# Drosophila melanogaster CG3527 (Ribosomal RNA small subunit methyltransferase NEP1)

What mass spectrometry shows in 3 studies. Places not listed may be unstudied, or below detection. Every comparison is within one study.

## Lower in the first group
• dissected guts of adult male Drosophila melanogaster | P. entomophila infection (6 h) vs uninfected | 1.7x (n=5)
• Drosophila melanogaster prepupae | Lsp2 knockdown vs control | 1.5x (n=6)

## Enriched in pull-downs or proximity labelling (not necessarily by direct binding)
• oligo-dT polyA+ RNA pull-downs from Drosophila S2 cells | formaldehyde crosslinked vs non-crosslinked | 5.5x (n=3)